MGAL_10B064846 Dolichyl-diphosphooligosaccharide--protein glycosyltransferase 48 kDa subunit, Mytilus galloprovincialis [A0A8B6EYM9]

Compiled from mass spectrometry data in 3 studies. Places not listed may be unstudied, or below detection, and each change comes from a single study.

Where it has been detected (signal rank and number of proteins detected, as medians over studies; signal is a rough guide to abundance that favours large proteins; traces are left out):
- oocytes	rank 120 of 2700 (1 study)
- gill	rank 280 of 3600 (1 study)
- hemocytes	rank 410 of 1100 (1 study)